**Stmn3 Stathmin-3 in Rattus norvegicus**

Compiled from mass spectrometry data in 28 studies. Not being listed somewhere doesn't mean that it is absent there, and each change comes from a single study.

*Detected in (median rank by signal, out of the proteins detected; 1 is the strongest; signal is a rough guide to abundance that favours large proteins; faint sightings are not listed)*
- cortical neurons	rank 1200 of 3300 (2 studies, 1100 to 1300)
- cultured neuronal cells	rank 1700 of 6300 (1 study)
- medial prefrontal cortex	rank 1500 of 4500 (1 study)
- lateral septum	rank 1400 of 3800 (1 study)
- spinal cord	rank 2100 of 5500 (4 studies, 940 to 4100)
- INS-1 cells	rank 2200 of 5000 (1 study)
- hippocampus	rank 2500 of 4800 (7 studies, 930 to 3600)
- nucleus accumbens	rank 2800 of 5900 (2 studies, 2200 to 3400)
- brain	rank 2900 of 5700 (2 studies, 2300 to 3500)
- PC12 cells	rank 2400 of 3600 (1 study)
- INS-1 832/13 cells	rank 2200 of 3200 (1 study)
- neurointermediate lobe of pituitary	rank 3600 of 7400 (2 studies, 3500 to 3800)
- INS-1E cells	rank 4300 of 10000 (1 study)
- medial amygdala	rank 2900 of 4500 (1 study)
- frontal cortex	rank 3500 of 5800 (2 studies, 3400 to 3700)

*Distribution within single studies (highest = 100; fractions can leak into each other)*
- fractions of INS-1E cells: membranes 100, whole 63, cytoplasm 46, nucleus 24

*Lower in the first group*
- thapsigargin 200 nM (4 h) vs untreated — rat INS-1E insulinoma cells — 2.8× (n=2)
- thapsigargin 200 nM (16 h) vs untreated — rat INS-1E insulinoma cells — 3.7× (n=2)
- thapsigargin 200 nM (24 h) vs untreated — rat INS-1E insulinoma cells — 3.5× (n=2)

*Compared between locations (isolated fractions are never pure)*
- cytoplasm vs total lysate — Rattus norvegicus INS-1E cells — 1.8× lower (n=3)
- nucleus vs total lysate — Rattus norvegicus INS-1E cells — 2.7× lower (n=3)